**Rai1, Retinoic acid-induced protein 1, Mus musculus**

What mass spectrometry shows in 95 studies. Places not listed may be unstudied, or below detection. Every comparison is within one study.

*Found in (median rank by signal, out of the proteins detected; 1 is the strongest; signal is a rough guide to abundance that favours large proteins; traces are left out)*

- induced regulatory T cells	#860 of 3800 (1 study)
- E0771 cells	#1100 of 6000 (1 study)
- cortical GFP-negative cells	#1600 of 4700 (1 study)
- blood progenitor cells	#2600 of 8300 (1 study)
- mIMCD-3 cells	#2100 of 4700 (1 study)
- naive CD8+ T cells	#2200 of 4700 (2 studies, 2000 to 2300)
- hepatoma cells	#3000 of 8600 (1 study)
- cortical neurons (Mus musculus with West Nile virus)	#2300 of 4800 (1 study)
- cortical neurons	#2600 of 6000 (3 studies, 2300 to 3000)
- naive CD4+ T cells	#2200 of 4200 (2 studies, 1700 to 2600)
- lung adenocarcinoma cells	#2600 of 5500 (1 study)
- primary neurons	#3400 of 9200 (1 study)
- bone marrow pro/pre-B cells	#2300 of 4200 (1 study)
- spinal cord stem cell cultures	#2500 of 4900 (1 study)
- spermatogonia	#2400 of 4600 (1 study)
- preMegE bone marrow progenitors	#2300 of 4200 (1 study)
- T cells	#3000 of 6800 (2 studies, 1600 to 4300)
- anterior presomitic mesoderm	#3200 of 7500 (1 study)
- preCFU-E bone marrow progenitors	#2500 of 4400 (1 study)
- lung tumor	#2500 of 4400 (1 study)
- ML-1 cells	#3200 of 7000 (1 study)
- B cells	#3200 of 6800 (2 studies, 2200 to 4100)
- striatum	#3800 of 8800 (1 study)
- somites	#3500 of 7500 (1 study)
- Th2 cells	#3500 of 7200 (2 studies, 3200 to 3800)
- embryo head	#3600 of 7400 (1 study)
- posterior presomitic mesoderm	#3600 of 7400 (1 study)
- Th17 cells	#3300 of 6000 (1 study)
- CD8+ T cells	#3600 of 7000 (6 studies, 3200 to 4700)
- embryonic fibroblasts	#3900 of 8000 (4 studies, 3200 to 4200)
- CD4+ T cells	#3700 of 7200 (4 studies, 2600 to 4700)
- IMG microglial cells	#4000 of 7700 (2 studies, 3900 to 4000)
- mast cells	#3700 of 6600 (1 study)
- head	#3400 of 5800 (1 study)
- lymph node T cells	#3800 of 7000 (1 study)
- activated CD4+ T cells	#3300 of 4800 (1 study)
- primary myoblasts	#3900 of 6000 (1 study)
- cerebellum	#4000 of 6300 (2 studies, 3500 to 4500)
- brain	#4900 of 9400 (3 studies, 3800 to 5100)
- Ba/F3 cells	#3900 of 5700 (1 study)
- cerebral cortex	#4800 of 8600 (1 study)
- spleen B cells	#4000 of 5900 (2 studies, 3700 to 4300)
- pancreatic cancer cells	#4400 of 7100 (1 study)
- thymus	#4700 of 7900 (2 studies, 4600 to 4800)
- cytotoxic T cells	#4300 of 6700 (2 studies, 3900 to 4700)
- fibroblasts	#4700 of 7900 (1 study)
- neural retina	#4200 of 6200 (2 studies, 3600 to 4900)
- hippocampus	#5000 of 8400 (1 study)
- B16-F10 cells	#4700 of 7400 (1 study)
- bone marrow inflammatory monocytes	#4600 of 6700 (1 study)
- glomeruli	#5600 of 9700 (1 study)
- ovary	#5200 of 7900 (1 study)
- lung	#6400 of 9700 (1 study)
- kidney	#7100 of 11000 (1 study)

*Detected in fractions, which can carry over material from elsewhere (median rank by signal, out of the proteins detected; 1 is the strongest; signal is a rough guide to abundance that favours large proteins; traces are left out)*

- forebrain excitatory neurons, nucleus	#240 of 2100 (1 study)
- iKras PDAC cells, RNA-bound proteins (OOPS interface)	#700 of 2600 (1 study)
- brain, pericentric heterochromatin	#820 of 2800 (1 study)

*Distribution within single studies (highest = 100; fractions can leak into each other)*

- fractions of neural stem cells: nucleus 100, whole 32, cytosol 27

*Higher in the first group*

- Acly shRNA knockdown vs control [mouse C3H10T1/2 cells]: 1.9x (n=3)
- DSS colitis day 80 vs healthy [decellularized extracellular matrix of colon from mice]: 2.9x (n=5)
- CYLD-deficient vs wild-type, day 4 of reprogramming [mouse embryonic fibroblasts and early iPSC colonies during reprogramming with Yamanaka factors]: 1.7x (n=3)
- 120 h vs 0 h [mouse embryonic stem cell-derived gastruloids]: quantified only in 120 h (n=3)
- 96 h vs 0 h [mouse embryonic stem cell-derived gastruloids]: quantified only in 96 h (n=3)
- wild-type Citrobacter rodentium infection vs uninfected [intestinal epithelial cells isolated from the colon of mice]: 1.5x (n=2)
- tirapazamine-resistant subline (kept in 5 µM tirapazamine) vs parental line [mouse MH22a hepatoma cells]: 1.3x (n=3)
- early pachytene vs zygotene spermatocytes [sorted male germ cells from mouse testis]: quantified only in Early pachytene (n=3)

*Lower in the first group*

- Myc knockout vs control [splenic follicular B cells from mice, sorted and activated in culture with anti-IgM and IL-4 for 24 h]: 2.1x (n=3)
- LPS + IL-4 stimulation vs naive [primary B cells from mouse lymph nodes, activated in culture]: 9.7x (n=3)
- activated vs naive [primary B cells from mouse lymph nodes]: 1.7x (n=3)
- LPS and IL-4 (24 h) vs naive [CD19+ B cells sorted from lymph nodes of adult C57BL/6 mice]: 1.6x (n=3)
- TLR9 ligand added vs none, in wild-type B cells stimulated with anti-IgM and anti-CD40 [splenic CD23+ B cells from mice, purified and stimulated in vitro]: 1.6x (n=4)
- TLR9 ligand added vs none, in Rock1 knockout B cells stimulated with anti-IgM and anti-CD40 [splenic CD23+ B cells from mice, purified and stimulated in vitro]: 1.7x (n=4)
- anti-IgM + anti-CD40 + IL-4 (40 h) vs naive [B cells purified from lymph nodes of adult C57BL/6 mice]: 1.6x (n=3)
- 4 weeks vs 1 week of age [brain of C57BL/6J mice]: 1.6x (n=9)
- Ant2 knockout vs wild type [CD8 T cells from spleen of mice]: quantified only in Wild type (n=5)
- C. rodentium-attached vs non-attached cells, wild-type infection at 6 dpi [EpCAM+ colonic epithelial cells sorted from distal colon of C57BL/6 mice]: 1.6x (n=3)
- day 3 vs day 0 of reprogramming, wild-type [mouse embryonic fibroblasts and early iPSC colonies during reprogramming with Yamanaka factors]: 1.7x (n=3)
- day 3 vs day 0 of reprogramming, CYLD-deficient [mouse embryonic fibroblasts and early iPSC colonies during reprogramming with Yamanaka factors]: 2.5x (n=3)
- 32 °C vs 37 °C, both in 350 mOsm/l medium [quiescent primary lung fibroblasts from mice, grown to confluence in culture]: 1.4x (n=2)
- IgE, IL-4 and IL-33 vs untreated [cultured primary mouse mast cells]: 1.7x (n=4)
- zygotene vs leptotene spermatocytes [sorted male germ cells from mouse testis]: quantified only in Leptotene (n=3)

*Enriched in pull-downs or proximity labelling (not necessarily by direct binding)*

- HA-IKZF1 wild-type pull-down vs control cells pull-down [anti-HA pull-downs from mouse B3 pre-B cells]: 39x (n=3)
- C15-TurboID proximity labeling vs 802-TurboID control [streptavidin pull-downs from mouse cells expressing ectromelia virus C15 protein constructs]: 2x (n=5)
- biotin-labelled p300 proximity pull-down vs no-biotin control [streptavidin pull-downs from mouse gastruloids expressing a p300 proximity-labelling fusion]: quantified only in Plus biotin (n=3)
- PROX1 pull-down vs control IgG [anti-PROX1 and control IgG chromatin pull-downs from crosslinked nuclear extracts of liver of adult C57BL/6N mice]: 5.7x (n=4)

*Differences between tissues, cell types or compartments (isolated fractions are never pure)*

- kidney vs liver, ZT10 [Mus musculus nuclear extract]: quantified only in Kidney ZT10 (n=3)
- lung vs liver, ZT10 [Mus musculus nuclear extract]: quantified only in Lung ZT10 (n=3)
- nucleus vs whole cell input [mouse neural stem cells]: 3.1x higher (n=4)
- nucleus vs cytosol [mouse neural stem cells]: 3.7x higher (n=4)

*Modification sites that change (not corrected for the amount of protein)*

- S1116 phosphorylation (Q61818): JAK2 V617F vs wild-type JAK2, both untreated [mouse Ba/F3 pro-B cells expressing JAK2]: 1.7x lower (n=4)
- S1116 phosphorylation (Q61818): ruxolitinib and EPO vs EPO alone, wild-type JAK2 [mouse Ba/F3 pro-B cells expressing JAK2]: 1.6x lower (n=4)
- S1116 phosphorylation (Q61818): 32 °C vs 37 °C, both in 350 mOsm/l medium [quiescent primary lung fibroblasts from mice, grown to confluence in culture]: 1.8x lower (n=2)
- S1147 phosphorylation (Q61818): pilocarpine-induced status epilepticus vs mock treatment, both 4 h after, diazepam given to both [hippocampus of adult male C57BL/6N mice]: 2.6x higher (n=4)
- S1332 phosphorylation (Q61818): insulin (100 nM, 10 min) vs no insulin, in dexamethasone-treated cells [mouse 3T3-L1 adipocytes differentiated in culture]: 1.6x higher (n=4)
- S1332 phosphorylation (Q61818): chronic insulin vs untreated, both insulin-stimulated [mouse 3T3-L1 adipocytes differentiated in culture]: 3.9x lower (n=4)
- S1332 phosphorylation (Q61818): dexamethasone vs untreated, both insulin-stimulated [mouse 3T3-L1 adipocytes differentiated in culture]: 1.6x lower (n=4)
- S1332 phosphorylation (Q61818): TNF vs untreated, both insulin-stimulated [mouse 3T3-L1 adipocytes differentiated in culture]: 1.7x lower (n=4)
- S1332 phosphorylation (Q61818): dexamethasone vs untreated, both unstimulated [mouse 3T3-L1 adipocytes differentiated in culture]: 1.9x lower (n=4)
- S1332 phosphorylation (Q61818): EPO vs untreated, wild-type JAK2 [mouse Ba/F3 pro-B cells expressing JAK2]: 1.6x higher (n=4)
- S1332 phosphorylation (Q61818): ruxolitinib and EPO vs EPO alone, wild-type JAK2 [mouse Ba/F3 pro-B cells expressing JAK2]: 1.9x lower (n=4)
- S1332 phosphorylation (Q61818): Ybx1 shRNA knockdown vs non-targeting shRNA [mouse Ba/F3 pro-B cells expressing JAK2 V617F]: 1.5x lower (n=4)
- S1332 phosphorylation (Q61818): pilocarpine-induced status epilepticus vs mock treatment, both 4 h after, diazepam given to both [hippocampus of adult male C57BL/6N mice]: 1.3x higher (n=4)
- S1452 phosphorylation (Q61818): high KCl (56 mM, 5 min) vs low KCl (5.6 mM, 5 min) [cultured hippocampal neurons from mouse embryos (DIV21)]: 2.4x higher (n=4)
- S551 and/or S554 phosphorylation (Q61818): ruxolitinib and EPO vs EPO alone, wild-type JAK2 [mouse Ba/F3 pro-B cells expressing JAK2]: 4.2x higher (n=4)
- S687 phosphorylation (Q61818): chronic insulin vs untreated, both insulin-stimulated [mouse 3T3-L1 adipocytes differentiated in culture]: 2.1x lower (n=4)
- S830 phosphorylation (Q61818): HBSS starvation (1 h) vs fed DMEM, in ULK1-re-expressing cells [ULK1/ULK2 double knockout mouse embryonic fibroblasts]: 1.9x higher (n=5)
- T1062 phosphorylation (Q61818): quizartinib (24 h) vs untreated [mouse Ba/F3 cells expressing FLT3-ITD with the insertion in the juxtamembrane domain]: 1.9x lower (n=4)
- T1329 phosphorylation (Q61818): BCNU and auranofin (2 h) vs untreated, both stimulated with insulin [3T3-L1 adipocytes differentiated in culture from fibroblasts]: 4.9x higher (n=4)
- T1329 phosphorylation (Q61818): insulin (100 nM, 10 min) vs no insulin, in MPQ-treated cells [mouse 3T3-L1 adipocytes differentiated in culture]: 20x higher (n=4)
- T1329 phosphorylation (Q61818): dexamethasone vs untreated, both insulin-stimulated [mouse 3T3-L1 adipocytes differentiated in culture]: 1.8x lower (n=4)
- T1329 phosphorylation (Q61818): TNF vs untreated, both insulin-stimulated [mouse 3T3-L1 adipocytes differentiated in culture]: 3.3x lower (n=4)
- T1329 phosphorylation (Q61818): antimycin A vs untreated, both insulin-stimulated [mouse 3T3-L1 adipocytes differentiated in culture]: 1.9x lower (n=4)
- T1329 phosphorylation (Q61818): JAK2 V617F vs wild-type JAK2, both untreated [mouse Ba/F3 pro-B cells expressing JAK2]: 1.5x higher (n=4)
- T1329 phosphorylation (Q61818): EPO vs untreated, wild-type JAK2 [mouse Ba/F3 pro-B cells expressing JAK2]: 2.1x higher (n=4)
- T1329 phosphorylation (Q61818): ruxolitinib and EPO vs EPO alone, wild-type JAK2 [mouse Ba/F3 pro-B cells expressing JAK2]: 2x lower (n=4)
- T455 phosphorylation (Q61818): HBSS starvation (1 h) vs fed DMEM, in ULK1-re-expressing cells [ULK1/ULK2 double knockout mouse embryonic fibroblasts]: 1.5x higher (n=5)